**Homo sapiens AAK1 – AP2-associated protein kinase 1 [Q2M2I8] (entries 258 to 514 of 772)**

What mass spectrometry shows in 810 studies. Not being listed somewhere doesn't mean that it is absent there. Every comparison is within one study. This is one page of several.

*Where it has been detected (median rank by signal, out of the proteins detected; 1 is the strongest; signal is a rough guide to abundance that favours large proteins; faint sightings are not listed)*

- EGI-1 cells; no. 2500 of 5800 (1 study)
- TIG-3 cells; no. 2700 of 6700 (1 study)
- articular chondrocytes; no. 2800 of 7200 (1 study)
- RPE1 cells; no. 2200 of 4600 (3 studies, 230 to 2500)
- craniopharyngioma; no. 2000 of 3600 (1 study)
- ARPE-19 cells; no. 3000 of 8300 (1 study)
- pericytes (Homo sapiens with Severe acute respiratory syndrome coronavirus 2); no. 2700 of 6500 (1 study)
- TEX cells; no. 2700 of 6800 (1 study)
- HUVEC-CS cells; no. 2500 of 5900 (1 study)
- SNU-C5 cells (Homo sapiens with Escherichia coli); no. 3200 of 9100 (1 study)
- kidney; no. 2200 of 4500 (3 studies, 2200 to 3500)
- EOL-1 cells; no. 2500 of 5900 (1 study)
- HFF-1 cells (Homo sapiens with Human betaherpesvirus 5); no. 2400 of 5100 (1 study)
- SUM159PT cells; no. 2700 of 6400 (3 studies, 2500 to 3100)
- DLD-1 cells; no. 2100 of 3800 (8 studies, middle half 1700 to 2500)
- MNT-1 cells; no. 2500 of 5800 (2 studies, 1500 to 3600)
- A549 cells (Homo sapiens with Simian adenovirus Y25 with Severe acute respiratory syndrome coronavirus 2); no. 2700 of 6400 (1 study)
- ovarian clear cell carcinoma cells; no. 2600 of 6100 (1 study)
- giant cell tumor of bone cells; no. 2800 of 7000 (1 study)
- BJ fibroblasts; no. 1700 of 2500 (1 study)
- H4 cells; no. 2400 of 5100 (1 study)
- SH-SY5Y cells; no. 2900 of 7500 (11 studies, middle half 2500 to 3800)
- AC16 cells; no. 2700 of 6500 (2 studies, 2700 to 2800)
- pericytes (Homo sapiens with Human immunodeficiency virus 1 with Severe acute respiratory syndrome coronavirus 2); no. 2700 of 6500 (1 study)
- lung; no. 2800 of 6700 (4 studies, 1800 to 3100)
- OCI-AML3 cells; no. 2200 of 4300 (3 studies, 1800 to 2500)
- coronary artery smooth muscle cells; no. 2000 of 3600 (2 studies, 2000 to 2100)
- U937 cells; no. 2500 of 5400 (6 studies, 1800 to 3300)
- kidney tubules; no. 2400 of 5000 (1 study)
- Purkinje cells; no. 2000 of 3400 (1 study)
- HFFF-TERT fibroblasts (Homo sapiens with human cytomegalovirus); no. 2600 of 5800 (1 study)
- SNU-C5 cells; no. 3000 of 8000 (1 study)
- blood neutrophils; no. 2200 of 4200 (4 studies, 2100 to 2300)
- synovial membrane; no. 2900 of 7000 (1 study)
- IGROV1 cells; no. 2500 of 5200 (1 study)
- medulloblastoma tumor; no. 3100 of 8300 (1 study)
- SK-OV-3 cells; no. 2400 of 4800 (3 studies, 1300 to 2700)
- MDA-MB-231 cells; no. 2600 of 5700 (21 studies, middle half 2200 to 3200)
- KGN cells; no. 2300 of 4600 (2 studies, 2000 to 2600)
- colorectal tumor; no. 3500 of 10000 (1 study)
- VCaP cells; no. 2700 of 6300 (2 studies, 2200 to 3300)
- meibomian gland carcinoma cells; no. 2100 of 3800 (1 study)
- intestinal epithelial cell monolayers; no. 2600 of 5500 (1 study)
- peripheral blood leukemia cells; no. 2600 of 5600 (3 studies, 2400 to 3300)
- intermediate monocytes; no. 2200 of 4100 (1 study)
- skin fibroblasts; no. 2200 of 4100 (7 studies, 720 to 3600)
- bone marrow plasma cells; no. 2700 of 5900 (1 study)
- MEG-01 cells; no. 3000 of 7300 (2 studies, 1700 to 4300)
- Huh7 cells (Homo sapiens with Severe acute respiratory syndrome coronavirus 2); no. 2300 of 4200 (1 study)
- iPSC-derived astrocytes (Homo sapiens with JC polyomavirus); no. 3100 of 7600 (1 study)
- placental villi (Homo sapiens with Zika virus); no. 2000 of 3200 (1 study)
- pancreatic cancer cells; no. 3000 of 7000 (2 studies, 2900 to 3100)
- ovarian tumor; no. 3000 of 7300 (3 studies, 2800 to 3900)
- OPM-2 cells; no. 3200 of 8100 (1 study)
- tonsil; no. 2500 of 5000 (1 study)
- neurons; no. 2700 of 5800 (1 study)
- head and neck squamous cell carcinoma tumor; no. 3400 of 9200 (1 study)
- bronchoalveolar lavage fluid; no. 2000 of 3300 (2 studies, 1200 to 2900)
- PNT1A cells; no. 2600 of 5300 (1 study)
- medulla oblongata; no. 1900 of 2900 (1 study)
- lung microvascular endothelial cells; no. 2400 of 4600 (1 study)
- NCI-H1650 cells; no. 2100 of 3300 (1 study)
- OCI-AML2 cells; no. 2600 of 5200 (2 studies)
- SD-1 cells; no. 2700 of 5700 (1 study)
- OV81.2 cells; no. 3100 of 7200 (1 study)
- OECM-1 cells; no. 2900 of 6700 (1 study)
- CD34+ hematopoietic stem/progenitor cells; no. 3000 of 7000 (1 study)
- skin organoid epidermis; no. 3000 of 7100 (1 study)
- Ewing sarcoma cells; no. 3100 of 7300 (1 study)
- A549 cells; no. 3000 of 6900 (21 studies, middle half 2600 to 3500)
- olfactory mucosa; no. 2100 of 3300 (1 study)
- RC-K8 cells; no. 3200 of 7800 (1 study)
- diffuse intrinsic pontine glioma cells; no. 2300 of 4100 (1 study)
- cartilage chondrocytes; no. 2000 of 3100 (1 study)
- HaCaT cells; no. 3300 of 8400 (3 studies, 3200 to 3400)
- heart; no. 2400 of 4200 (1 study)
- aortic smooth muscle cells; no. 2700 of 5300 (1 study)
- exocrine pancreas; no. 2800 of 5800 (2 studies, 2600 to 3000)
- low-density neutrophils; no. 2100 of 3200 (1 study)
- DKFZ-BT40 cells; no. 2800 of 5600 (1 study)
- kidney cortex; no. 2900 of 6200 (1 study)
- T24 cells; no. 3300 of 7700 (2 studies, 2200 to 4300)
- iPSC-derived midbrain dopaminergic neurons; no. 3000 of 6800 (2 studies, 1600 to 4500)
- myocardium; no. 2900 of 6000 (1 study)
- colorectal adenoma; no. 2900 of 6300 (2 studies, 2500 to 3300)
- embryonic stem cells; no. 3300 of 8100 (4 studies, 3100 to 3400)
- HFF-1 cells (Homo sapiens with Monkeypox virus); no. 2100 of 3000 (1 study)
- A549 cells (Homo sapiens with Influenza A virus); no. 3100 of 7100 (4 studies, 1600 to 3600)
- MAST109 cells; no. 3500 of 8700 (1 study)
- double-positive cells; no. 2800 of 5800 (1 study)
- hepatic progenitor cells; no. 2200 of 3400 (1 study)
- SEM cells; no. 3400 of 8100 (1 study)
- SK-N-BE(2) cells; no. 3000 of 6600 (2 studies, 2800 to 3300)
- DKFZ-BT66 cells; no. 2900 of 5700 (1 study)
- breast tumor; no. 2900 of 5800 (2 studies, 1900 to 3800)
- BT-549 cells; no. 2900 of 5900 (4 studies, 2100 to 4200)
- SK-N-BE(2) cells (Homo sapiens with Human alphaherpesvirus 3); no. 2800 of 5600 (1 study)
- prostate tumor orthograft (Homo sapiens with Mus musculus); no. 2100 of 3000 (1 study)
- MOLM-13 cells; no. 2900 of 5800 (3 studies, 2300 to 4200)
- neutrophils; no. 2400 of 4100 (2 studies, 2000 to 2900)
- QBI-293 cells; no. 3200 of 7000 (1 study)
- right atrial appendage; no. 2400 of 3900 (1 study)
- A1847 cells; no. 2500 of 4400 (1 study)
- MV4-11 cells; no. 3300 of 7400 (3 studies, 2700 to 3400)
- pleura; no. 2900 of 5500 (1 study)
- NCI-H1568 cells; no. 3300 of 7200 (1 study)
- pheochromocytoma cells; no. 2300 of 3600 (1 study)
- melanoma; no. 3300 of 7400 (2 studies, 2700 to 3900)
- iPSC-derived cardiac cells; no. 3200 of 6800 (1 study)
- thymus; no. 2100 of 3100 (1 study)
- gingival fibroblasts (Homo sapiens with Human alphaherpesvirus 1); no. 2800 of 5200 (1 study)
- SIG-M5 cells; no. 3000 of 5800 (1 study)
- mammary epithelial and breast cancer cell lines; no. 2500 of 4300 (1 study)
- HK-2 cells (Homo sapiens with Severe acute respiratory syndrome coronavirus 2); no. 2600 of 4300 (1 study)
- LPS141 cells; no. 3500 of 8200 (1 study)
- Caco-2 cells; no. 3200 of 6800 (3 studies, 1200 to 4800)
- Mast97 cells; no. 3600 of 8700 (1 study)
- telencephalic organoids; no. 3000 of 5900 (1 study)
- MIA PaCa-2 cells; no. 3100 of 6100 (7 studies, 1600 to 3700)
- JHOC-5 cells; no. 3200 of 6900 (2 studies, 1900 to 4600)
- AML cells; no. 3000 of 6000 (3 studies, 1000 to 3400)
- interventricular septum; no. 2900 of 5400 (1 study)
- LS1034 cells; no. 3500 of 7900 (1 study)
- skeletal muscle; no. 2900 of 5100 (1 study)
- colon; no. 2800 of 4800 (3 studies, 2400 to 4300)
- cultured breast cell line; no. 3400 of 6900 (1 study)
- CD4+ CAR-T cells; no. 2900 of 5100 (1 study)
- A673 cells; no. 3100 of 5900 (2 studies, 1800 to 4400)
- C-28/I2 cells; no. 2500 of 3800 (1 study)
- thyroid gland; no. 2600 of 4100 (2 studies, 2400 to 2800)
- TT cells; no. 3700 of 8100 (1 study)
- IMR-90 cells; no. 3500 of 7500 (1 study)
- BT40 cells; no. 2800 of 4600 (1 study)
- AML blasts; no. 2900 of 5000 (1 study)
- induced hepatocytes; no. 3100 of 5900 (1 study)
- iPSC-derived midbrain progenitor cells; no. 3300 of 6700 (1 study)
- SK-MEL-239 cells; no. 2800 of 4700 (1 study)
- bone marrow mesenchymal progenitor cells; no. 2400 of 3500 (1 study)
- GP2d cells; no. 3400 of 6700 (1 study)
- RKO cells; no. 3500 of 7100 (4 studies, 1800 to 4200)
- fibroblasts (Homo sapiens with Human betaherpesvirus 5); no. 3400 of 6900 (1 study)
- breast; no. 3200 of 5900 (1 study)
- OCI-Ly1 cells; no. 3700 of 7900 (1 study)
- QH cells; no. 2500 of 3500 (1 study)
- N/TERT keratinocytes; no. 2800 of 4700 (1 study)
- embryoid bodies; no. 3500 of 7200 (1 study)
- OKF6/TERT1 cells; no. 2700 of 4100 (1 study)
- patient-derived tumoroids; no. 3400 of 6600 (1 study)
- A549 cells (Homo sapiens with Influenza B virus); no. 3000 of 5300 (1 study)
- T-ALL cells; no. 3600 of 7500 (1 study)
- MCF10A cells; no. 3600 of 7400 (3 studies, 2800 to 4200)
- pancreas; no. 3300 of 6200 (3 studies, 3200 to 4000)
- Merkel cell carcinoma xenograft tumor (Homo sapiens with Mus musculus); no. 4300 of 11000 (1 study)
- A431 cells; no. 3800 of 8000 (2 studies, 3400 to 4100)
- HEK293T cells; no. 3500 of 7000 (21 studies, middle half 3000 to 4200)
- NCI-H2030 cells; no. 3400 of 6500 (2 studies, 2700 to 4100)
- neural progenitor cells; no. 3600 of 7300 (3 studies, 3200 to 5000)
- epidermis of skin equivalent; no. 2600 of 3700 (1 study)
- induced pluripotent stem cells; no. 3700 of 7800 (13 studies, middle half 3000 to 3800)
- esophagus; no. 2700 of 3900 (2 studies, 1300 to 4000)
- colon mucosa; no. 3000 of 4900 (1 study)
- MFM223 and MDA-MB-231 cells; no. 3600 of 6900 (1 study)
- astrocytes; no. 3200 of 5600 (1 study)
- A549-ACE2 cells (Homo sapiens with Severe acute respiratory syndrome coronavirus 2); no. 3300 of 6000 (2 studies, 2700 to 4000)
- tumor pericytes; no. 3200 of 5600 (1 study)
- A2780 cells; no. 3700 of 7300 (3 studies, 2100 to 4000)
- EA.hy926 cells; no. 3800 of 7900 (2 studies, 3700 to 4000)
- MCF7 and T47D cells; no. 3700 of 7400 (1 study)
- SK-MEL-147 cells; no. 3900 of 8000 (1 study)
- A375 cells; no. 3400 of 6200 (9 studies, middle half 3000 to 3900)
- MEL202 R625G-DEG cells; no. 3900 of 7900 (1 study)
- iPSC-derived myoblasts; no. 3300 of 5700 (1 study)
- A549-ACE2 cells; no. 3400 of 6000 (2 studies, 3100 to 3700)
- HBEC3-KT cells; no. 3000 of 4600 (1 study)
- patient-derived glioblastoma cells; no. 2800 of 4100 (1 study)
- KBM-7 cells; no. 3800 of 7500 (1 study)
- blood platelets; no. 2800 of 4100 (1 study)
- NCI-H660 cells; no. 4300 of 9500 (1 study)
- peripheral blood AML blasts; no. 3300 of 5500 (1 study)
- RS4;11 cells; no. 3400 of 5800 (1 study)
- high-grade glioma; no. 3000 of 4600 (1 study)
- KG-1 cells; no. 3500 of 6000 (1 study)
- HepG2 cells; no. 3900 of 7400 (14 studies, middle half 3300 to 4200)
- low-grade serous ovarian carcinoma cell lines; no. 3300 of 5500 (1 study)
- iPSC-derived cardioids; no. 3000 of 4600 (1 study)
- HEK293T cells (Homo sapiens with Severe acute respiratory syndrome coronavirus 2); no. 3200 of 5200 (1 study)
- HaCaT cells (Homo sapiens with Human alphaherpesvirus 1); no. 3400 of 5800 (1 study)
- astrocytes (Homo sapiens with Severe acute respiratory syndrome coronavirus 2); no. 3400 of 5600 (1 study)
- OVCAR-3 cells; no. 4200 of 8700 (2 studies, 3700 to 4700)
- K562 cells; no. 3900 of 7500 (11 studies, middle half 2600 to 4300)
- oral squamous cell carcinoma; no. 3100 of 4600 (1 study)
- Ishikawa cells; no. 3800 of 6800 (1 study)
- GSC456 glioblastoma stem cells; no. 3800 of 7000 (1 study)
- HAP1 cells; no. 3900 of 7100 (9 studies, middle half 3400 to 4000)
- SW480 cells; no. 4100 of 8200 (4 studies, 3900 to 4500)
- enteroids; no. 3600 of 6300 (1 study)
- HMy2.C1R cells; no. 4000 of 7700 (1 study)
- stem cell-derived cerebral organoids; no. 3400 of 5600 (1 study)
- Huh7 cells (Homo sapiens with MERS coronavirus); no. 3800 of 6900 (1 study)
- gastric cancer cell lines; no. 4000 of 7500 (1 study)
- NCI-H1975 cells; no. 4100 of 7900 (1 study)
- HCT116 cells; no. 4000 of 7400 (11 studies, middle half 3500 to 4300)
- SU.86.86 cells; no. 4200 of 7900 (1 study)
- 143B cells; no. 3200 of 4500 (1 study)
- skin tumor; no. 3800 of 6500 (1 study)
- NT2-D1 cells; no. 3300 of 4800 (1 study)
- SK-MEL-2 cells; no. 4200 of 8000 (1 study)
- BLM cells; no. 4200 of 7700 (1 study)
- thoracic aorta; no. 3900 of 6800 (1 study)
- astrocytes (Homo sapiens with Human immunodeficiency virus 1 with Severe acute respiratory syndrome coronavirus 2); no. 3600 of 5600 (1 study)
- MCF-7 cells; no. 4200 of 7600 (12 studies, middle half 3500 to 4900)
- cervical squamous cell carcinoma cells; no. 3800 of 6300 (1 study)
- leukemic stem/progenitor cells; no. 4300 of 7800 (1 study)
- jejunal enterocytes; no. 3800 of 6200 (1 study)
- pluripotent stem cells; no. 3700 of 5600 (1 study)
- HEK293 cells; no. 4100 of 7100 (22 studies, middle half 3600 to 4500)
- Caco-2 cells (Homo sapiens with Severe acute respiratory syndrome coronavirus 2); no. 3900 of 6300 (2 studies, 3000 to 4900)
- HT-29 cells; no. 4500 of 8300 (4 studies, 3600 to 5200)
- KYSE-270 cells; no. 4500 of 8300 (1 study)
- OCI-AML5 cells; no. 3800 of 5900 (1 study)
- KM12 cells; no. 3700 of 5500 (2 studies, 2900 to 4500)
- NB4 cells; no. 3900 of 6000 (1 study)
- colon cancer cells; no. 3900 of 6100 (1 study)
- A375R cells; no. 3800 of 5600 (1 study)
- A549 cells (Homo sapiens with Human adenovirus C serotype 5); no. 3800 of 5600 (1 study)
- OE33 cells; no. 3700 of 5500 (1 study)
- LGG275 astrocytoma cells; no. 3700 of 5300 (1 study)
- BT-474 cells; no. 4600 of 8000 (2 studies, 3800 to 5300)
- trophectoderm-like cells; no. 4800 of 8600 (1 study)
- choroid plexus organoids; no. 4100 of 6300 (1 study)
- SW620 cells; no. 4600 of 7900 (1 study)
- 2-cell embryo; no. 4000 of 6100 (1 study)
- HEK293 Flp-In cells; no. 4700 of 8400 (1 study)
- MOLT-4 cells; no. 4000 of 6100 (1 study)
- Huh7 cells (Homo sapiens with SARS coronavirus); no. 4100 of 6500 (1 study)
- colon goblet cells; no. 4200 of 6800 (1 study)
- BE(2)-C cells; no. 4500 of 7400 (1 study)
- A549-ACE2 cells (Homo sapiens with Severe acute respiratory syndrome-related coronavirus); no. 3900 of 5700 (1 study)
- T47D cells; no. 4000 of 5800 (2 studies, 3300 to 4700)
- A549 cells (Homo sapiens with Severe acute respiratory syndrome coronavirus 2); no. 4000 of 6000 (2 studies, 3200 to 4900)
- UT-7 cells; no. 4000 of 5900 (1 study)
- jejunal mucosa; no. 4200 of 6400 (1 study)
- liver spheroids; no. 4100 of 5900 (1 study)
- hESC-derived organoids; no. 4500 of 7200 (1 study)
- LS174T cells; no. 4100 of 6000 (1 study)
- transplanted colon organoids; no. 4500 of 6700 (1 study)
- SW1463 cells; no. 5100 of 8600 (1 study)
- mobilized peripheral blood CD34+ cells; no. 5000 of 8300 (1 study)
- colon organoids; no. 4800 of 7400 (1 study)
- colorectal cancer organoids; no. 4500 of 6400 (1 study)
- neural stem cells; no. 5200 of 8400 (2 studies, 4700 to 5700)
- Flp-In T-REx 293 cells; no. 5400 of 8300 (1 study)
- T-REx-293 cells; no. 6000 of 8900 (1 study)

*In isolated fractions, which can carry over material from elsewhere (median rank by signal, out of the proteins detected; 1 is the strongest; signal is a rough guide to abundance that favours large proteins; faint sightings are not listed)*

- hippocampus, extracellular vesicles; no. 57 of 870 (1 study)
- angular gyrus, sarkosyl-insoluble fraction; no. 280 of 7500 (1 study)
- prefrontal cortex, extracellular vesicles; no. 120 of 820 (1 study)
- caudate nucleus, extracellular vesicles; no. 130 of 840 (1 study)